== Dio1 (Type I iodothyronine deiodinase) in Mus musculus ==

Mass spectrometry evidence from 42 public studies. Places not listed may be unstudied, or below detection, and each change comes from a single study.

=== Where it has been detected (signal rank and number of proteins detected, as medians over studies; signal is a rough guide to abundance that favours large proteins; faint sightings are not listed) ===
kidney tubules [no. 1400 of 6600 (1 study)]
Paneth cells (Mus musculus with Salmonella enterica) [no. 1500 of 4600 (1 study)]
Paneth cells [no. 1800 of 4600 (1 study)]
hepatocytes [no. 3300 of 6600 (3 studies, 2100 to 3300)]
pancreatic islets [no. 3900 of 8400 (3 studies, 2500 to 4000)]
liver [no. 3300 of 5900 (30 studies, middle half 2900 to 4000)]
intestinal crypts [no. 2800 of 4100 (1 study)]
intestinal epithelial cells [no. 4600 of 7300 (1 study)]

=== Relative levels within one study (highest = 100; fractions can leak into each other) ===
liver 100, kidney 21, brain 13

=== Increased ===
liver of male C57BL/6J mice; cold (5 °C) vs thermoneutral (30 °C), 3 weeks: 3.4x (n=8)

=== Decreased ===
EpCAM+ colonic epithelial cells sorted from distal colon of C57BL/6 mice; wild-type C. rodentium-attached cells (6 dpi) vs uninfected: 3.1x (n=3)
EpCAM+ colonic epithelial cells sorted from distal colon of C57BL/6 mice; CRM12 C. rodentium-attached cells (6 dpi) vs uninfected: 2.6x (n=3)
liver of male C57BL/6 mice; CCl4 vs olive oil control: 1.9x (n=3)
livers of adult female mice after 24 h fasting; hepatocyte Tsc1 knockout with RagA GTP vs wild type: 1.7x (n=4)
cytoplasmic fraction of livers from 3-month-old C57BL/6 mice; hepatocyte-specific Atg7 knockout vs control: 2.3x

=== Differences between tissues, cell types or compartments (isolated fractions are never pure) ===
Mus musculus; liver vs brain: 7.4x higher (n=2)